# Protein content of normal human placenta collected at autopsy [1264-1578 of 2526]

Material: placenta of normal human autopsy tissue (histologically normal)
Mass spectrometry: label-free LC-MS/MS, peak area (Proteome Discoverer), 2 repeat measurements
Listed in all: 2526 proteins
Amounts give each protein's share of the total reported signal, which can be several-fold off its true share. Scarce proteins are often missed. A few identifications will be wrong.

| Symbol | Name | Abundance (ppm) |
| --- | --- | --- |
| PDPR | Pyruvate dehydrogenase phosphatase regulatory subunit, mitochondrial | 31 |
| U2AF2 | Splicing factor U2AF 65 kDa subunit | 31 |
| SF3A3 | Splicing factor 3A subunit 3 | 31 |
| SNRPD2 | Small nuclear ribonucleoprotein Sm D2 | 31 |
| RBM39 | RNA-binding protein 39 | 31 |
| PPM1F | Protein phosphatase 1F | 31 |
| CAPS | Calcyphosin | 31 |
| CORO1A | Coronin-1A | 31 |
| SULT1A1 | Sulfotransferase 1A1 | 31 |
| MIX23 | Protein MIX23 | 31 |
| YES1 | Tyrosine-protein kinase Yes | 31 |
| CRIP2 | Cysteine-rich protein 2 | 31 |
| SCARB1 | Scavenger receptor class B member 1 | 31 |
| M6PR | Cation-dependent mannose-6-phosphate receptor | 31 |
| RALB | Ras-related protein Ral-B | 31 |
| ENPP1 | Ectonucleotide pyrophosphatase/phosphodiesterase family member 1 | 31 |
| TAF15 | TATA-binding protein-associated factor 2N | 31 |
| RPL37A | Large ribosomal subunit protein eL43 | 31 |
| ACAA1 | 3-ketoacyl-CoA thiolase, peroxisomal | 30 |
| CLEC3B | Tetranectin | 30 |
| SHMT2 | Serine hydroxymethyltransferase, mitochondrial | 30 |
| TNS1 | Tensin-1 | 30 |
| HRAS | GTPase HRas | 30 |
| NRAS | GTPase NRas | 30 |
| SERPINC1 | Antithrombin-III | 30 |
| RPL28 | Large ribosomal subunit protein eL28 | 30 |
| RBPMS | RNA-binding protein with multiple splicing | 30 |
| LAMP2 | Lysosome-associated membrane glycoprotein 2 | 30 |
| PML | Protein PML | 30 |
| GMPS | GMP synthase [glutamine-hydrolyzing] | 30 |
| ACOT9 | Acyl-coenzyme A thioesterase 9, mitochondrial | 30 |
| IDE | Insulin-degrading enzyme | 30 |
| DUT | Deoxyuridine 5'-triphosphate nucleotidohydrolase, mitochondrial | 30 |
| CAST | Calpastatin | 30 |
| DARS1 | Aspartate--tRNA ligase, cytoplasmic | 30 |
| BZW2 | eIF5-mimic protein 1 | 30 |
| C7 | Complement component C7 | 30 |
| LGALS3 | Galectin-3 | 30 |
| TIMM9 | Mitochondrial import inner membrane translocase subunit Tim9 | 29 |
| HTATIP2 | Protein HTATIP2 | 29 |
| COX6B1 | Cytochrome c oxidase subunit 6B1 | 29 |
| DCPS | m7GpppX diphosphatase | 29 |
| BCAP31 | B-cell receptor-associated protein 31 | 29 |
| NNMT | Nicotinamide N-methyltransferase | 29 |
| KARS1 | Lysine--tRNA ligase | 29 |
| STOML2 | Stomatin-like protein 2, mitochondrial | 29 |
| PDGFRB | Platelet-derived growth factor receptor beta | 29 |
| CAB39 | Calcium-binding protein 39 | 29 |
| HNRNPUL2 | Heterogeneous nuclear ribonucleoprotein U-like protein 2 | 29 |
| PLEK | Pleckstrin | 29 |
| FAHD1 | Oxaloacetate tautomerase FAHD1, mitochondrial | 29 |
| ATP6V1G1 | V-type proton ATPase subunit G 1 | 29 |
| TMOD3 | Tropomodulin-3 | 29 |
| ATP2B4 | Plasma membrane calcium-transporting ATPase 4 | 29 |
| CORO7 | Coronin-7 | 29 |
| AFP | Alpha-fetoprotein | 28 |
| SNRPF | Small nuclear ribonucleoprotein F | 28 |
| SEC61A1 | Protein transport protein Sec61 subunit alpha isoform 1 | 28 |
| EIF4G1 | Eukaryotic translation initiation factor 4 gamma 1 | 28 |
| NUP93 | Nuclear pore complex protein Nup93 | 28 |
| IGLV1-47 | Immunoglobulin lambda variable 1-47 | 28 |
| IGHV3-49 | Immunoglobulin heavy variable 3-49 | 28 |
| VASP | Vasodilator-stimulated phosphoprotein | 28 |
| TUBAL3 | Tubulin alpha chain-like 3 | 28 |
| USO1 | General vesicular transport factor p115 | 28 |
| VAMP8 | Vesicle-associated membrane protein 8 | 28 |
| ATP2B1 | Plasma membrane calcium-transporting ATPase 1 | 28 |
| GMFG | Glia maturation factor gamma | 28 |
| PDCD6 | Programmed cell death protein 6 | 28 |
| RTRAF | RNA transcription, translation and transport factor protein | 28 |
| CTNNB1 | Catenin beta-1 | 28 |
| GPLD1 | Phosphatidylinositol-glycan-specific phospholipase D | 28 |
| IGFALS | Insulin-like growth factor-binding protein complex acid labile subunit | 28 |
| EIF3M | Eukaryotic translation initiation factor 3 subunit M | 28 |
| DDX3X | ATP-dependent RNA helicase DDX3X | 28 |
| PHGDH | D-3-phosphoglycerate dehydrogenase | 28 |
| MLEC | Malectin | 28 |
| HPGD | 15-hydroxyprostaglandin dehydrogenase [NAD(+)] | 28 |
| FKBP4 | Peptidyl-prolyl cis-trans isomerase FKBP4 | 28 |
| CPNE2 | Copine-2 | 28 |
| CPNE7 | Copine-7 | 28 |
| CPNE9 | Copine-9 | 28 |
| CPNE5 | Copine-5 | 28 |
| CPNE4 | Copine-4 | 28 |
| CPNE6 | Copine-6 | 28 |
| CPNE8 | Copine-8 | 28 |
| PHB1 | Prohibitin 1 | 28 |
| PSMB10 | Proteasome subunit beta type-10 | 27 |
| CLTB | Clathrin light chain B | 27 |
| SRRT | Serrate RNA effector molecule homolog | 27 |
| STMN1 | Stathmin | 27 |
| ARSA | Arylsulfatase A | 27 |
| CPVL | Probable serine carboxypeptidase CPVL | 27 |
| CNRIP1 | CB1 cannabinoid receptor-interacting protein 1 | 27 |
| WASF2 | Actin-binding protein WASF2 | 27 |
| HSD17B12 | Very-long-chain 3-oxoacyl-CoA reductase | 27 |
| KTN1 | Kinectin | 27 |
| DUSP3 | Dual specificity protein phosphatase 3 | 27 |
| NDUFV1 | NADH dehydrogenase [ubiquinone] flavoprotein 1, mitochondrial | 27 |
| DSTN | Destrin | 27 |
| AP3B1 | AP-3 complex subunit beta-1 | 27 |
| MARCKS | Myristoylated alanine-rich C-kinase substrate | 27 |
| THOP1 | Thimet oligopeptidase | 27 |
| NUP155 | Nuclear pore complex protein Nup155 | 27 |
| DNAJB11 | DnaJ homolog subfamily B member 11 | 27 |
| ATP5PB | ATP synthase peripheral stalk subunit b, mitochondrial | 27 |
| ADPRS | ADP-ribosylhydrolase ARH3 | 27 |
| CTSG | Cathepsin G | 27 |
| ACAT2 | Acetyl-CoA acetyltransferase, cytosolic | 27 |
| SUMO1P1 | Small ubiquitin-related modifier 5 | 27 |
| PRKAR1A | cAMP-dependent protein kinase type I-alpha regulatory subunit | 27 |
| EIF3A | Eukaryotic translation initiation factor 3 subunit A | 27 |
| PABPC4 | Polyadenylate-binding protein 4 | 26 |
| PON1 | Serum paraoxonase/arylesterase 1 | 26 |
| EIF3C | Eukaryotic translation initiation factor 3 subunit C | 26 |
| ARPC1B | Actin-related protein 2/3 complex subunit 1B | 26 |
| GM2A | Ganglioside GM2 activator | 26 |
| HEXA | Beta-hexosaminidase subunit alpha | 26 |
| FERMT3 | Fermitin family homolog 3 | 26 |
| HPCAL1 | Hippocalcin-like protein 1 | 26 |
| LTA4H | Leukotriene A-4 hydrolase | 26 |
| PPP1R7 | Protein phosphatase 1 regulatory subunit 7 | 26 |
| ITGA5 | Integrin alpha-5 | 26 |
| CUTA | Protein CutA | 26 |
| PLOD3 | Multifunctional procollagen lysine hydroxylase and glycosyltransferase LH3 | 26 |
| PALM2AKAP2 | PALM2-AKAP2 fusion protein | 26 |
| STRBP | Spermatid perinuclear RNA-binding protein | 26 |
| BLVRA | Biliverdin reductase A | 26 |
| ELAVL1 | ELAV-like protein 1 | 26 |
| COLGALT1 | Procollagen galactosyltransferase 1 | 25 |
| PAICS | Bifunctional phosphoribosylaminoimidazole carboxylase/phosphoribosylaminoimidazole succinocarboxamide synthetase | 25 |
| HDDC3 | Guanosine-3',5'-bis(diphosphate) 3'-pyrophosphohydrolase MESH1 | 25 |
| PFDN5 | Prefoldin subunit 5 | 25 |
| ANKFY1 | Rabankyrin-5 | 25 |
| CTSA | Lysosomal protective protein | 25 |
| MPST | 3-mercaptopyruvate sulfurtransferase | 25 |
| CTNND1 | Catenin delta-1 | 25 |
| KIF5B | Kinesin-1 heavy chain | 25 |
| TARS1 | Threonine--tRNA ligase 1, cytoplasmic | 25 |
| ACP2 | Lysosomal acid phosphatase | 25 |
| PIP4K2A | Phosphatidylinositol 5-phosphate 4-kinase type-2 alpha | 25 |
| RPS11 | Small ribosomal subunit protein uS17 | 25 |
| MAPK14 | Mitogen-activated protein kinase 14 | 25 |
| CYRIB | CYFIP-related Rac1 interactor B | 25 |
| ATP6V0D1 | V-type proton ATPase subunit d 1 | 25 |
| TSN | Translin | 25 |
| BST2 | Bone marrow stromal antigen 2 | 25 |
| LIMS1 | LIM and senescent cell antigen-like-containing domain protein 1 | 25 |
| GIMAP4 | GTPase IMAP family member 4 | 25 |
| SOD2 | Superoxide dismutase [Mn], mitochondrial | 25 |
| SCRIB | Protein scribble homolog | 25 |
| AIF1 | Allograft inflammatory factor 1 | 25 |
| STXBP2 | Syntaxin-binding protein 2 | 24 |
| PGLYRP2 | N-acetylmuramoyl-L-alanine amidase | 24 |
| PDCD10 | Programmed cell death protein 10 | 24 |
| TNPO2 | Transportin-2 | 24 |
| SAMHD1 | Deoxynucleoside triphosphate triphosphohydrolase SAMHD1 | 24 |
| DRG1 | Developmentally-regulated GTP-binding protein 1 | 24 |
| SBDS | Ribosome maturation protein SBDS | 24 |
| CACYBP | Calcyclin-binding protein | 24 |
| ACSL4 | Long-chain-fatty-acid--CoA ligase 4 | 24 |
| SDHA | Succinate dehydrogenase [ubiquinone] flavoprotein subunit, mitochondrial | 24 |
| LRRC47 | Leucine-rich repeat-containing protein 47 | 24 |
| SH3GLB1 | Endophilin-B1 | 24 |
| PLEKHA1 | Pleckstrin homology domain-containing family A member 1 | 24 |
| CD14 | Monocyte differentiation antigen CD14 | 24 |
| IVD | Isovaleryl-CoA dehydrogenase, mitochondrial | 24 |
| ITGA1 | Integrin alpha-1 | 24 |
| TPD52 | Tumor protein D52 | 24 |
| GBE1 | 1,4-alpha-glucan-branching enzyme | 24 |
| TMED10 | Transmembrane emp24 domain-containing protein 10 | 24 |
| SF3B2 | Splicing factor 3B subunit 2 | 24 |
| PBXIP1 | Pre-B-cell leukemia transcription factor-interacting protein 1 | 24 |
| PDLIM7 | PDZ and LIM domain protein 7 | 23 |
| NAE1 | NEDD8-activating enzyme E1 regulatory subunit | 23 |
| TNPO1 | Transportin-1 | 23 |
| AP2S1 | AP-2 complex subunit sigma | 23 |
| SGTA | Small glutamine-rich tetratricopeptide repeat-containing protein alpha | 23 |
| AP1S1 | AP-1 complex subunit sigma-1A | 23 |
| DBI | Acyl-CoA-binding protein | 23 |
| PTPRF | Receptor-type tyrosine-protein phosphatase F | 23 |
| NUDCD1 | NudC domain-containing protein 1 | 23 |
| REEP5 | Receptor expression-enhancing protein 5 | 23 |
| CNBP | CCHC-type zinc finger nucleic acid binding protein | 23 |
| AOC1 | Diamine oxidase [copper-containing] | 23 |
| PAK1 | Serine/threonine-protein kinase PAK 1 | 23 |
| AIMP1 | Aminoacyl tRNA synthase complex-interacting multifunctional protein 1 | 23 |
| RBM4 | RNA-binding protein 4 | 23 |
| RANGAP1 | Ran GTPase-activating protein 1 | 23 |
| POLD1 | DNA polymerase delta catalytic subunit | 23 |
| SH3BGRL2 | SH3 domain-binding glutamic acid-rich-like protein 2 | 23 |
| SVEP1 | Sushi, von Willebrand factor type A, EGF and pentraxin domain-containing protein 1 | 23 |
| NDUFV2 | NADH dehydrogenase [ubiquinone] flavoprotein 2, mitochondrial | 23 |
| ARL3 | ADP-ribosylation factor-like protein 3 | 23 |
| EIF3I | Eukaryotic translation initiation factor 3 subunit I | 23 |
| MYG1 | MYG1 exonuclease | 23 |
| VWF | von Willebrand factor | 23 |
| FOLR2 | Folate receptor beta | 23 |
| PHYHIPL | Phytanoyl-CoA hydroxylase-interacting protein-like | 23 |
| GRB2 | Growth factor receptor-bound protein 2 | 23 |
| PACSIN2 | Protein kinase C and casein kinase substrate in neurons protein 2 | 22 |
| LAMB2 | Laminin subunit beta-2 | 22 |
| SF3B1 | Splicing factor 3B subunit 1 | 22 |
| NMT1 | Glycylpeptide N-tetradecanoyltransferase 1 | 22 |
| QKI | KH domain-containing RNA-binding protein QKI | 22 |
| PSMC4 | 26S proteasome regulatory subunit 6B | 22 |
| CRTAP | Cartilage-associated protein | 22 |
| BCAM | Basal cell adhesion molecule | 22 |
| EIF1AX | Eukaryotic translation initiation factor 1A, X-chromosomal | 22 |
| EIF1AY | Eukaryotic translation initiation factor 1A, Y-chromosomal | 22 |
| ITGB5 | Integrin beta-5 | 22 |
| FKBP8 | Peptidyl-prolyl cis-trans isomerase FKBP8 | 22 |
| DAZAP1 | DAZ-associated protein 1 | 22 |
| RPRD1B | Regulation of nuclear pre-mRNA domain-containing protein 1B | 22 |
| ERC1 | ELKS/Rab6-interacting/CAST family member 1 | 22 |
| SEPTIN9 | Septin-9 | 22 |
| SSR4 | Translocon-associated protein subunit delta | 22 |
| DNAJC8 | DnaJ homolog subfamily C member 8 | 22 |
| EFEMP1 | EGF-containing fibulin-like extracellular matrix protein 1 | 22 |
| SPCS3 | Signal peptidase complex subunit 3 | 22 |
| RPL36AL | Ribosomal protein eL42-like | 22 |
| DNAJB1 | DnaJ homolog subfamily B member 1 | 22 |
| CPNE3 | Copine-3 | 22 |
| ADAM10 | Disintegrin and metalloproteinase domain-containing protein 10 | 22 |
| ACOX3 | Peroxisomal acyl-coenzyme A oxidase 3 | 22 |
| NAGLU | Alpha-N-acetylglucosaminidase | 22 |
| LRRC1 | Leucine-rich repeat-containing protein 1 | 22 |
| PXN | Paxillin | 21 |
| HACE1 | E3 ubiquitin-protein ligase HACE1 | 21 |
| TMSB4X | Thymosin beta-4 | 21 |
| HMGCL | Hydroxymethylglutaryl-CoA lyase, mitochondrial | 21 |
| FERMT1 | Fermitin family homolog 1 | 21 |
| SLIRP | SRA stem-loop-interacting RNA-binding protein, mitochondrial | 21 |
| FNDC3A | Fibronectin type-III domain-containing protein 3A | 21 |
| LANCL1 | Glutathione S-transferase LANCL1 | 21 |
| PRMT1 | Protein arginine N-methyltransferase 1 | 21 |
| EIF3E | Eukaryotic translation initiation factor 3 subunit E | 21 |
| SNX5 | Sorting nexin-5 | 21 |
| DNAJC3 | DnaJ homolog subfamily C member 3 | 21 |
| CMPK1 | UMP-CMP kinase | 21 |
| ABHD10 | Palmitoyl-protein thioesterase ABHD10, mitochondrial | 21 |
| PRPF19 | Pre-mRNA-processing factor 19 | 21 |
| NDUFS8 | NADH dehydrogenase [ubiquinone] iron-sulfur protein 8, mitochondrial | 21 |
| CDK5RAP3 | CDK5 regulatory subunit-associated protein 3 | 21 |
| NIT1 | Deaminated glutathione amidase | 21 |
| OLA1 | Obg-like ATPase 1 | 21 |
| SLC25A13 | Electrogenic aspartate/glutamate antiporter SLC25A13, mitochondrial | 21 |
| LAMA2 | Laminin subunit alpha-2 | 21 |
| ABHD12 | Lysophosphatidylserine lipase ABHD12 | 21 |
| S100A8 | Protein S100-A8 | 21 |
| ADPRH | ADP-ribosylhydrolase ARH1 | 21 |
| UPF1 | Regulator of nonsense transcripts 1 | 21 |
| TACO1 | Translational activator of cytochrome c oxidase 1 | 21 |
| ACOT7 | Cytosolic acyl coenzyme A thioester hydrolase | 20 |
| YAP1 | Transcriptional coactivator YAP1 | 20 |
| DNM1L | Dynamin-1-like protein | 20 |
| VPS26C | Vacuolar protein sorting-associated protein 26C | 20 |
| ENOPH1 | Enolase-phosphatase E1 | 20 |
| VPS4A | Vacuolar protein sorting-associated protein 4A | 20 |
| CCT6B | T-complex protein 1 subunit zeta-2 | 20 |
| PSMD5 | 26S proteasome non-ATPase regulatory subunit 5 | 20 |
| IDH3B | Isocitrate dehydrogenase [NAD] subunit beta, mitochondrial | 20 |
| IGHV3-9 | Immunoglobulin heavy variable 3-9 | 20 |
| CPPED1 | Serine/threonine-protein phosphatase CPPED1 | 20 |
| DDX3Y | ATP-dependent RNA helicase DDX3Y | 20 |
| PSMB8 | Proteasome subunit beta type-8 | 20 |
| ASPH | Aspartyl/asparaginyl beta-hydroxylase | 20 |
| SFXN3 | Sideroflexin-3 | 20 |
| NME3 | Nucleoside diphosphate kinase 3 | 20 |
| HSPH1 | Heat shock protein 105 kDa | 20 |
| TIMM8A | Mitochondrial import inner membrane translocase subunit Tim8 A | 20 |
| COL4A2 | Collagen alpha-2(IV) chain | 20 |
| SNRNP200 | U5 small nuclear ribonucleoprotein 200 kDa helicase | 20 |
| VASN | Vasorin | 20 |
| GET3 | ATPase GET3 | 20 |
| STRAP | Serine-threonine kinase receptor-associated protein | 19 |
| CYTH3 | Cytohesin-3 | 19 |
| CYTH2 | Cytohesin-2 | 19 |
| CYTH1 | Cytohesin-1 | 19 |
| KRT10 | Keratin, type I cytoskeletal 10 | 19 |
| SERPINE2 | Glia-derived nexin | 19 |
| MECR | Enoyl-[acyl-carrier-protein] reductase, mitochondrial | 19 |
| BCKDHA | 2-oxoisovalerate dehydrogenase subunit alpha, mitochondrial | 19 |
| SNRPA1 | U2 small nuclear ribonucleoprotein A' | 19 |
| EXOC8 | Exocyst complex component 8 | 19 |
| NCSTN | Nicastrin | 19 |
| DBNL | Drebrin-like protein | 19 |
| PDAP1 | 28 kDa heat- and acid-stable phosphoprotein | 19 |
| CZIB | CXXC motif containing zinc binding protein | 19 |
| HCLS1 | Hematopoietic lineage cell-specific protein | 19 |
| G6PD | Glucose-6-phosphate 1-dehydrogenase | 19 |
| SNRPB | Small nuclear ribonucleoprotein-associated proteins B and B' | 19 |
| STMN2 | Stathmin-2 | 19 |
| SUMF2 | Inactive C-alpha-formylglycine-generating enzyme 2 | 19 |
| STAB1 | Stabilin-1 | 19 |
| UQCRFS1P1 | Putative cytochrome b-c1 complex subunit Rieske-like protein 1 | 19 |
| ENDOD1 | Endonuclease domain-containing 1 protein | 19 |
| CSK | Tyrosine-protein kinase CSK | 19 |
| PAK3 | Serine/threonine-protein kinase PAK 3 | 19 |
| CCNY | Cyclin-Y | 19 |
| NXN | Nucleoredoxin | 19 |
| GFM1 | Elongation factor G, mitochondrial | 19 |
| SAE1 | SUMO-activating enzyme subunit 1 | 19 |
| DDI2 | Protein DDI1 homolog 2 | 19 |
| PSMC5 | 26S proteasome regulatory subunit 8 | 18 |
| PSMC2 | 26S proteasome regulatory subunit 7 | 18 |
| HSPA12B | Heat shock 70 kDa protein 12B | 18 |
| PLVAP | Plasmalemma vesicle-associated protein | 18 |
| STAT3 | Signal transducer and activator of transcription 3 | 18 |
| LIN7C | Protein lin-7 homolog C | 18 |
| CAVIN3 | Caveolae-associated protein 3 | 18 |
| STOM | Stomatin | 18 |
| CD46 | Membrane cofactor protein | 18 |
| ESYT1 | Extended synaptotagmin-1 | 18 |
| VAPB | Vesicle-associated membrane protein-associated protein B/C | 18 |